Cyclic AMP-dependent transcription factor ATF-2 (Atf2) in Mus musculus [P16951]

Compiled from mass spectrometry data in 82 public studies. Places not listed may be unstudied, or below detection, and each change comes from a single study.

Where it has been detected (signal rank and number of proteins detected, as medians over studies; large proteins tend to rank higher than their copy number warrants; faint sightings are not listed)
* B cells; no. 2900 of 7500 (1 study)
* pancreatic cancer cells; no. 2800 of 7100 (1 study)
* Th17 cells; no. 3100 of 6000 (1 study)
* cortical neurons (Mus musculus with West Nile virus); no. 2900 of 4800 (1 study)
* hepatoma cells; no. 3900 of 8600 (1 study)
* KP-1 cells; no. 2500 of 3600 (1 study)
* dentate gyrus granule cell layer; no. 2600 of 3700 (1 study)
* blood progenitor cells; no. 3900 of 8300 (1 study)
* cortex; no. 3600 of 6700 (1 study)
* embryonic stem cells; no. 3400 of 6100 (4 studies, 1400 to 4700)
* BMA3.1A7 cells; no. 3300 of 5500 (1 study)
* cortical neurons; no. 3500 of 5800 (4 studies, 3000 to 4100)
* forebrain excitatory neurons; no. 3200 of 4700 (1 study)
* cerebral cortex; no. 3800 of 6600 (3 studies, 3200 to 4600)
* lymph node T cells; no. 4000 of 7000 (1 study)
* microglia; no. 4000 of 6700 (4 studies, 3600 to 5400)
* hippocampus; no. 4100 of 6800 (1 study)
* immortalized bone marrow-derived macrophages; no. 3700 of 5700 (2 studies, 3400 to 4000)
* mast cells; no. 4000 of 6600 (1 study)
* cytotoxic T cells; no. 4100 of 6600 (1 study)
* bone marrow-derived macrophages; no. 4200 of 7000 (2 studies, 2900 to 5500)
* ovary; no. 4500 of 7900 (1 study)
* T cells; no. 4200 of 6800 (2 studies, 3800 to 4500)
* liver; no. 4100 of 6600 (3 studies, 3000 to 5800)
* fibroblasts; no. 4600 of 7900 (1 study)
* neural progenitor cells; no. 4100 of 6300 (1 study)
* brain; no. 4800 of 8300 (5 studies, 4200 to 5800)
* embryo head; no. 4500 of 7400 (1 study)
* IMG microglial cells; no. 4800 of 8100 (1 study)
* neuroblastoma tumor; no. 4900 of 8200 (2 studies, 3700 to 6100)
* CD8+ T cells; no. 4700 of 7500 (2 studies, 4600 to 4800)
* thalamus; no. 5100 of 8800 (1 study)
* spermatocytes; no. 4500 of 7000 (1 study)
* posterior presomitic mesoderm; no. 4700 of 7400 (1 study)
* somites; no. 4700 of 7500 (1 study)
* cardiac outflow tract; no. 4300 of 6200 (1 study)
* hematopoietic progenitor cells; no. 4500 of 6600 (1 study)
* anterior presomitic mesoderm; no. 4800 of 7500 (1 study)
* kidney; no. 5100 of 8700 (2 studies, 4600 to 5700)
* retina; no. 4900 of 7700 (1 study)
* CD4+ T cells; no. 4700 of 7000 (2 studies, 4000 to 5500)
* colon epithelial cells; no. 5100 of 7700 (1 study)
* embryonic fibroblasts; no. 5500 of 8800 (1 study)
* BV-2 cells; no. 5300 of 8100 (1 study)
* striatum; no. 5900 of 8800 (1 study)
* kidney glomerulus; no. 6000 of 8800 (1 study)

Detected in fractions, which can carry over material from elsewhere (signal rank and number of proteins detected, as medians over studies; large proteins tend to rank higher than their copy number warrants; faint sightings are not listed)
* embryonic stem cells, mitotic chromosomes; no. 380 of 3100 (1 study)
* embryonic stem cells, nucleus; no. 1600 of 6700 (1 study)

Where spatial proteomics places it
* nuclear chromatin; E14TG2a cells
* chromatin; E14TG2a cells

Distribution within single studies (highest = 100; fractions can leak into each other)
* microglia 100, BV-2 cells 33, cultured microglia 9
* fractions of neural stem cells: nucleus 100, whole 43, cytosol 28

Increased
* primary B cells from mouse lymph nodes | MYCi361 vs untreated, both activated | 1.9x (n=3)
* B cells purified from lymph nodes of adult C57BL/6 mice | anti-CD40 + IL-4 (40 h) vs naive | 2.2x (n=3)
* B cells purified from lymph nodes of adult C57BL/6 mice | anti-IgM + anti-CD40 (40 h) vs naive | 2.1x (n=3)
* B cells purified from lymph nodes of adult C57BL/6 mice | anti-IgM + anti-CD40 + IL-4 (40 h) vs naive | 3.2x (n=3)
* B cells purified from lymph nodes of adult C57BL/6 mice | anti-IgM + IL-4 (40 h) vs naive | 3.4x (n=3)

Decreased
* splenic CD23+ B cells from mice, purified and stimulated in vitro | TLR9 ligand added vs none, in wild-type B cells stimulated with anti-IgM and anti-CD40 | 1.5x (n=4)
* splenic CD23+ B cells from mice, purified and stimulated in vitro | TLR9 ligand added vs none, in Rock1 knockout B cells stimulated with anti-IgM and anti-CD40 | 1.5x (n=4)
* primary cortical neurons cultured from E16.5 C57BL/6 mouse embryos | NMDA-induced chemical LTD vs untreated | 1.4x (n=4)
* epiblast-like cells differentiated for 48 h from mouse J1 embryonic stem cells vs naive mouse J1 embryonic stem cells cultured in 2i/LIF | epiblast-like cells (48 h differentiation) vs naive embryonic stem cells, both wild type | 1.8x (n=3)
* primary hepatocytes isolated from liver of adult male C57BL/6NTac mice and 2D-cultured vs liver of adult male C57BL/6NTac mice | 24 h 2D culture of primary hepatocytes vs whole liver | 2.2x (n=8)

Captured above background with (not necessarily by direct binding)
* anti-HA pull-downs from mouse B3 pre-B cells | HA-IKZF1 wild-type pull-down vs control cells pull-down | quantified only in IKZF1 wild type (n=3)
* mitotic lysate pellet of metaphase-arrested mouse E14Tg2a embryonic stem cells | flow-sorted mitotic chromosomes vs mitotic lysate pellet | 8.6x (n=3)
* nucleic acid affinity pull-downs from lysates of mouse RAW 264.7 macrophages | double-stranded ISD vs single-stranded ISD DNA | 13x (n=4)

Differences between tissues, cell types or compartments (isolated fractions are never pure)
* Mus musculus | kidney vs brain | 1.3x lower (n=2)
* Mus musculus | liver vs brain | 1.4x lower (n=2)
* mouse neural stem cells | nucleus vs whole cell input | 2.3x higher (n=4)
* mouse neural stem cells | nucleus vs cytosol | 3.4x higher (n=4)

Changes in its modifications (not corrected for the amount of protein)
* S248 phosphorylation (P16951): mouse Ba/F3 pro-B cells expressing JAK2 | ruxolitinib and EPO vs EPO alone, wild-type JAK2 | 1.6x higher (n=4)
* S289 phosphorylation (P16951): mouse Ba/F3 pro-B cells expressing JAK2 | EPO vs untreated, wild-type JAK2 | 2.3x higher (n=4)
* S289 phosphorylation (P16951): mouse Ba/F3 pro-B cells expressing JAK2 | ruxolitinib and EPO vs EPO alone, wild-type JAK2 | 2.4x lower (n=4)
* S289 phosphorylation (P16951): hippocampus of adult male C57BL/6N mice | pilocarpine-induced status epilepticus vs mock treatment, both 4 h after, diazepam given to both | 1.4x lower (n=4)
* S289+S310 phosphorylation (P16951): cortex of 4-6 week-old mice | TrkC D240A;D242A knock-in vs wild type | 1.6x lower (n=4)
* S44 phosphorylation (P16951): mouse Ba/F3 pro-B cells expressing JAK2 | ruxolitinib and EPO vs EPO alone, wild-type JAK2 | 3.8x lower (n=4)
* S44 phosphorylation (P16951): mouse Ba/F3 pro-B cells expressing JAK2 V617F | MEK inhibitor vs DMSO | 3.9x lower (n=4)
* S44 phosphorylation (P16951): hippocampus of adult male C57BL/6N mice | pilocarpine-induced status epilepticus vs mock treatment, both 4 h after, diazepam given to both | 1.7x lower (n=4)
* S72 phosphorylation (P16951): mouse 3T3-L1 adipocytes differentiated in culture | insulin (100 nM, 10 min) vs no insulin, in control cells | 2x higher (n=6)
* S72 phosphorylation (P16951): mouse 3T3-L1 adipocytes differentiated in culture | insulin (100 nM, 10 min) vs no insulin, in MPQ-treated cells | 1.7x higher (n=4)
* S72 phosphorylation (P16951): mouse 3T3-L1 adipocytes differentiated in culture | chronic insulin vs untreated, both insulin-stimulated | 1.5x lower (n=4)
* S72 phosphorylation (P16951): mouse 3T3-L1 adipocytes differentiated in culture | antimycin A vs untreated, both insulin-stimulated | 1.6x higher (n=4)
* S72 phosphorylation (P16951): mouse 3T3-L1 adipocytes differentiated in culture | antimycin A vs untreated, both unstimulated | 2.8x higher (n=4)
* S72 phosphorylation (P16951): quiescent primary lung fibroblasts from mice, grown to confluence in culture | 450 mOsm/l medium vs 350 mOsm/l control, both at 37 °C | 1.7x lower (n=2)
* S72 phosphorylation (P16951): quiescent primary lung fibroblasts from mice, grown to confluence in culture | 32 °C vs 37 °C, both in 350 mOsm/l medium | 2x lower (n=2)
* S94 phosphorylation (P16951): mouse 3T3-L1 adipocytes differentiated in culture | chronic insulin vs untreated, both insulin-stimulated | 1.8x higher (n=4)
* S94 phosphorylation (P16951): mouse 3T3-L1 adipocytes differentiated in culture | antimycin A vs untreated, both insulin-stimulated | 1.6x higher (n=4)
* S94 phosphorylation (P16951): quiescent primary lung fibroblasts from mice, grown to confluence in culture | 450 mOsm/l medium vs 350 mOsm/l control, both at 37 °C | 1.3x lower (n=2)
* S94 phosphorylation (P16951): mouse NMuMG mammary epithelial cells stably expressing the indicated construct | full-length Fgfr2 overexpression vs GFP | 2.8x higher (n=4)
* S94 phosphorylation (P16951): mouse NMuMG mammary epithelial cells stably expressing the indicated construct | Fgfr2 lacking exon 18 overexpression vs GFP | 2.5x higher (n=4)
* S94 and/or T98 phosphorylation (P16951): mouse Ba/F3 pro-B cells expressing JAK2 | JAK2 V617F vs wild-type JAK2, both untreated | 3.1x lower (n=4)
* S94 and/or T98 phosphorylation (P16951): mouse Ba/F3 pro-B cells expressing JAK2 | ruxolitinib and EPO vs EPO alone, wild-type JAK2 | 2.6x lower (n=4)
* T51 phosphorylation (P16951): 3T3-L1 adipocytes differentiated in culture from fibroblasts | BCNU and auranofin (2 h) vs untreated, both without insulin | 3.1x higher (n=4)
* T51 phosphorylation (P16951): mouse 3T3-L1 adipocytes differentiated in culture | dexamethasone vs untreated, both insulin-stimulated | 2x higher (n=4)
* T51 phosphorylation (P16951): mouse 3T3-L1 adipocytes differentiated in culture | antimycin A vs untreated, both insulin-stimulated | 2.6x higher (n=4)
* T51 phosphorylation (P16951): mouse 3T3-L1 adipocytes differentiated in culture | dexamethasone vs untreated, both unstimulated | 2x higher (n=4)
* T51 phosphorylation (P16951): mouse 3T3-L1 adipocytes differentiated in culture | antimycin A vs untreated, both unstimulated | 3.2x higher (n=4)
* T51 phosphorylation (P16951): mouse Ba/F3 cells expressing FLT3-ITD with the insertion in the juxtamembrane domain | quizartinib (1.5 h) vs untreated | 4.8x lower (n=4)
* T51 phosphorylation (P16951): ULK1/ULK2 double knockout mouse embryonic fibroblasts | HBSS starvation (1 h) vs fed DMEM, in ULK1-re-expressing cells | 1.9x lower (n=5)
* T51 phosphorylation (P16951): mouse embryonic stem cells grown in SILAC medium | etoposide (0.5 µM, 4 h) vs untreated | 1.7x higher (n=2)
* T51 phosphorylation (UID130275): mouse IB10 embryonic stem cells | 0.1 Gy X-rays vs unirradiated, 24 h after irradiation | 2.1x higher (n=6)
* T51 and/or T53 phosphorylation (P16951): mouse 3T3-L1 adipocytes differentiated in culture | LY2090314 (100 nM, 20 min) vs DMSO | 1.6x higher (n=4)
* T53 phosphorylation (P16951): mouse 3T3-L1 adipocytes differentiated in culture | dexamethasone vs untreated, both insulin-stimulated | 2x higher (n=4)
* T53 phosphorylation (P16951): mouse 3T3-L1 adipocytes differentiated in culture | antimycin A vs untreated, both insulin-stimulated | 2.6x higher (n=4)
* T53 phosphorylation (P16951): mouse 3T3-L1 adipocytes differentiated in culture | dexamethasone vs untreated, both unstimulated | 2x higher (n=4)
* T53 phosphorylation (P16951): mouse 3T3-L1 adipocytes differentiated in culture | antimycin A vs untreated, both unstimulated | 3.2x higher (n=4)
* T53 phosphorylation (P16951): mouse Ba/F3 cells expressing FLT3-ITD with the insertion in the juxtamembrane domain | quizartinib (1.5 h) vs untreated | 3.7x lower (n=4)
* T53 phosphorylation (P16951): mouse embryonic stem cells (E14TG2a) differentiated towards epiblast-like cells | 24 h of epiblast-like cell induction vs untreated | 14x lower (n=4)
* T53 phosphorylation (UID130276): mouse IB10 embryonic stem cells | 0.1 Gy X-rays vs unirradiated, 24 h after irradiation | 2.1x higher (n=6)
* T98 phosphorylation (P16951): Erk1-knockout, Erk2-null mouse embryonic stem cells expressing analogue-sensitive Erk2 Q103A and inducible cRAF-ErT2 | 4OHT induction of cRAF-ErT2 (2 h) vs non-induced, both with DMSO | 2x higher (n=3)
* T98 phosphorylation (P16951): Erk1-knockout, Erk2-null mouse embryonic stem cells expressing analogue-sensitive Erk2 Q103A and inducible cRAF-ErT2 | 1-NM-PP1 vs DMSO pretreatment, both with 4OHT induction | 2.1x lower (n=3)